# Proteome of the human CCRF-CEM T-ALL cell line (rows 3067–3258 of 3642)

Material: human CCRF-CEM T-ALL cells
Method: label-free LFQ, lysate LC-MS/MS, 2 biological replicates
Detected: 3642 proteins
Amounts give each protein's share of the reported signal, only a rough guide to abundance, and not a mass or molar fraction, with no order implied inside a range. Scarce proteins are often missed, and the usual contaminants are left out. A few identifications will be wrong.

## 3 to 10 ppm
AARS2 (Alanine--tRNA ligase, mitochondrial)
ACBD6 (Acyl-CoA-binding domain-containing protein 6)
AFG2A (ATPase family gene 2 protein homolog A)
AFG2B (ATPase family gene 2 protein homolog B)
ALCAM (CD166 antigen)
ANKRD13A/ANKRD13D (Ankyrin repeat domain-containing protein 13A)
ANLN (Anillin)
ARFGEF2 (Brefeldin A-inhibited guanine nucleotide-exchange protein 2)
ARHGAP19 (Rho GTPase-activating protein 19)
ARHGAP35 (Rho GTPase-activating protein 35)
ARID1B (AT-rich interactive domain-containing protein 1B)
ARID3A (AT-rich interactive domain-containing protein 3A)
ARID3B (AT-rich interactive domain-containing protein 3B)
ARL2BP (ADP-ribosylation factor-like protein 2-binding protein)
ARMC8 (Armadillo repeat-containing protein 8)
BLOC1S2 (Biogenesis of lysosome-related organelles complex 1 subunit 2)
BRAT1 (Integrator complex assembly factor BRAT1)
C19orf53 (Leydig cell tumor 10 kDa protein homolog)
CASP10 (Caspase-10)
CASP6 (Caspase-6)
CASP7 (Caspase-7)
CCNT1 (Cyclin-T1)
CD320 (CD320 antigen)
CDCA5 (Sororin)
CEP41 (Centrosomal protein of 41 kDa)
CHAC2 (Glutathione-specific gamma-glutamylcyclotransferase 2)
CHEK2 (Serine/threonine-protein kinase Chk2)
CHID1 (Chitinase domain-containing protein 1)
CHUK (Inhibitor of nuclear factor kappa-B kinase subunit alpha)
CKS2 (Cyclin-dependent kinases regulatory subunit 2)
CMSS1 (Protein CMSS1)
COMMD4 (COMM domain-containing protein 4)
CPD (Carboxypeptidase D)
CSNK1D (Casein kinase I isoform delta)
CXorf38 (Uncharacterized protein CXorf38)
CYP51A1 (Lanosterol 14-alpha demethylase)
DCAF8 (DDB1- and CUL4-associated factor 8)
DHX35 (Probable ATP-dependent RNA helicase DHX35)
DNAJC17 (DnaJ homolog subfamily C member 17)
DNAJC21 (DnaJ homolog subfamily C member 21)
DPP7 (Dipeptidyl peptidase 2)
DSCC1 (Sister chromatid cohesion protein DCC1)
DSN1 (Kinetochore-associated protein DSN1 homolog)
DTL (Denticleless protein homolog)
DUSP3 (Dual specificity protein phosphatase 3)
ECT2 (Protein ECT2)
EHBP1L1 (EH domain-binding protein 1-like protein 1)
EIF2D (Eukaryotic translation initiation factor 2D)
ELOA (Elongin-A)
ERLEC1 (Endoplasmic reticulum lectin 1)
ETNK1 (Ethanolamine kinase 1)
FGD3 (FYVE, RhoGEF and PH domain-containing protein 3)
FIS1 (Mitochondrial fission 1 protein)
FNDC3A (Fibronectin type-III domain-containing protein 3A)
FOXP4 (Forkhead box protein P4)
FXR2 (RNA-binding protein FXR2)
GADD45GIP1 (Large ribosomal subunit protein mL64)
GAS7 (Growth arrest-specific protein 7)
GATA3/GATA2 (Trans-acting T-cell-specific transcription factor GATA-3)
GATD1 (Glutamine amidotransferase-like class 1 domain-containing protein 1)
GIMAP7 (GTPase IMAP family member 7)
GLA (Alpha-galactosidase A)
GNA13 (Guanine nucleotide-binding protein subunit alpha-13)
GNG5 (Guanine nucleotide-binding protein G(I)/G(S)/G(O) subunit gamma-5)
GNS (N-acetylglucosamine-6-sulfatase)
GPN1 (GPN-loop GTPase 1)
HEATR5B (HEAT repeat-containing protein 5B)
HIRIP3 (HIRA-interacting protein 3)
HMMR (Hyaluronan mediated motility receptor)
HSF1/HSF2/HSF4 (Heat shock factor protein 1)
INPP5B (Type II inositol 1,4,5-trisphosphate 5-phosphatase)
ITPK1 (Inositol-tetrakisphosphate 1-kinase)
KDSR (3-ketodihydrosphingosine reductase)
KIF23 (Kinesin-like protein KIF23)
KIFBP (KIF-binding protein)
KLHDC4 (Kelch domain-containing protein 4)
KNL1 (Outer kinetochore KNL1 complex subunit KNL1)
KNTC1 (Kinetochore-associated protein 1)
LCLAT1 (Lysocardiolipin acyltransferase 1)
LDLR (Low-density lipoprotein receptor)
LEMD2 (LEM domain-containing protein 2)
LIMD1 (LIM domain-containing protein 1)
LIME1 (Lck-interacting transmembrane adapter 1)
LTV1 (Protein LTV1 homolog)
MAIP1 (m-AAA protease-interacting protein 1, mitochondrial)
MAP7D1 (MAP7 domain-containing protein 1)
MBOAT7 (Membrane-bound acylglycerophosphatidylinositol O-acyltransferase MBOAT7)
MED1 (Mediator of RNA polymerase II transcription subunit 1)
MED17 (Mediator of RNA polymerase II transcription subunit 17)
MED4 (Mediator of RNA polymerase II transcription subunit 4)
MGA (MAX gene-associated protein)
MIEF1 (Mitochondrial ribosome and complex I assembly factor AltMIEF1)
MIEN1 (Migration and invasion enhancer 1)
MKRN2 (E3 ubiquitin-protein ligase makorin-2)
MLLT1 (Protein ENL)
MRPL17 (Large ribosomal subunit protein bL17m)
MRPL19 (Large ribosomal subunit protein bL19m)
MRPL2 (Large ribosomal subunit protein uL2m)
MRPL28 (Large ribosomal subunit protein bL28m)
MRPL55 (Large ribosomal subunit protein mL55)
MRPL9 (Large ribosomal subunit protein bL9m)
MRPS15 (Small ribosomal subunit protein uS15m)
MRPS16 (Small ribosomal subunit protein bS16m)
MRPS18A (Large ribosomal subunit protein mL66)
MRPS23 (Small ribosomal subunit protein mS23)
MRPS31 (Small ribosomal subunit protein mS31)
MRPS5 (Small ribosomal subunit protein uS5m)
MTA3 (Metastasis-associated protein MTA3)
MTCL1/MTCL3 (Microtubule cross-linking factor 1)
MTR (Methionine synthase)
NCDN (Neurochondrin)
NFKBIB (NF-kappa-B inhibitor beta)
NFXL1 (NF-X1-type zinc finger protein NFXL1)
NFYA (Nuclear transcription factor Y subunit alpha)
NKAP/NKAPL (NF-kappa-B-activating protein)
NME4 (Nucleoside diphosphate kinase, mitochondrial)
NOB1 (RNA-binding protein NOB1)
NSD3 (Histone-lysine N-methyltransferase NSD3)
NUDCD3 (NudC domain-containing protein 3)
NUMB/NUMBL (Protein numb homolog)
ORC4 (Origin recognition complex subunit 4)
OSBPL3 (Oxysterol-binding protein-related protein 3)
OTULIN (Ubiquitin thioesterase otulin)
PCF11 (Pre-mRNA cleavage complex 2 protein Pcf11)
PEX11B (Peroxisomal membrane protein 11B)
PGM3 (Phosphoacetylglucosamine mutase)
PHF3 (PHD finger protein 3)
PIGK (GPI-anchor transamidase)
PLK1 (Serine/threonine-protein kinase PLK1)
PLS3 (Plastin-3)
POMP (Proteasome maturation protein)
PPFIA1 (Liprin-alpha-1)
PPP4R1 (Serine/threonine-protein phosphatase 4 regulatory subunit 1)
PTPN23 (Tyrosine-protein phosphatase non-receptor type 23)
PTRHD1 (Putative peptidyl-tRNA hydrolase PTRHD1)
QRSL1 (Glutamyl-tRNA(Gln) amidotransferase subunit A, mitochondrial)
RAB11FIP1 (Rab11 family-interacting protein 1)
RAB3D/RAB3A (Ras-related protein Rab-3D)
RAD51 (DNA repair protein RAD51 homolog 1)
RASA2 (Ras GTPase-activating protein 2)
RBM33 (RNA-binding protein 33)
RCL1 (RNA 3'-terminal phosphate cyclase-like protein)
RMDN1 (Regulator of microtubule dynamics protein 1)
RNF138 (E3 ubiquitin-protein ligase RNF138)
RNF220 (E3 ubiquitin-protein ligase RNF220)
RP2 (Protein XRP2)
RPTOR (Regulatory-associated protein of mTOR)
RUFY1/RUFY2 (RUN and FYVE domain-containing protein 1)
S100A10 (Protein S100-A10)
SBDS (Ribosome maturation protein SBDS)
SCAF1 (Splicing factor, arginine/serine-rich 19)
SELENOI (Ethanolaminephosphotransferase 1)
SETD7 (Histone-lysine N-methyltransferase SETD7)
SIKE1 (Suppressor of IKBKE 1)
SIPA1 (Signal-induced proliferation-associated protein 1)
SIRT5 (NAD-dependent protein deacylase sirtuin-5, mitochondrial)
SIVA1 (Apoptosis regulatory protein Siva)
SKIC2 (Superkiller complex protein 2)
SLC12A2 (Solute carrier family 12 member 2)
SLIT1 (Slit homolog 1 protein)
SMPD4 (Sphingomyelin phosphodiesterase 4)
SNIP1 (Smad nuclear-interacting protein 1)
SNX17 (Sorting nexin-17)
SRFBP1 (Serum response factor-binding protein 1)
STAG1 (Cohesin subunit SA-1)
SURF6 (Surfeit locus protein 6)
TAF8 (Transcription initiation factor TFIID subunit 8)
TARBP2 (RISC-loading complex subunit TARBP2)
TBC1D10A (TBC1 domain family member 10A)
TCEAL4 (Transcription elongation factor A protein-like 4)
TDP1 (Tyrosyl-DNA phosphodiesterase 1)
TMEM11 (Transmembrane protein 11, mitochondrial)
TNRC6B (Trinucleotide repeat-containing gene 6B protein)
TONSL (Tonsoku-like protein)
TRAPPC12 (Trafficking protein particle complex subunit 12)
TRAPPC8 (Trafficking protein particle complex subunit 8)
TTC38 (Tetratricopeptide repeat protein 38)
TUBA4A (Tubulin alpha-4A chain)
UBASH3B (Ubiquitin-associated and SH3 domain-containing protein B)
UQCC1 (Ubiquinol-cytochrome c reductase complex assembly factor 1)
URI1 (Unconventional prefoldin RPB5 interactor 1)
USP1 (Ubiquitin carboxyl-terminal hydrolase 1)
USP48 (Ubiquitin carboxyl-terminal hydrolase 48)
UTP20 (Small subunit processome component 20 homolog)
UTP6 (U3 small nucleolar RNA-associated protein 6 homolog)
WDR62 (WD repeat-containing protein 62)
WEE1 (Wee1-like protein kinase)
XXYLT1 (Xyloside xylosyltransferase 1)
YIPF3 (Protein YIPF3)
ZC3H13 (Zinc finger CCCH domain-containing protein 13)
ZMYM4 (Zinc finger MYM-type protein 4)
ZNHIT2 (Zinc finger HIT domain-containing protein 2)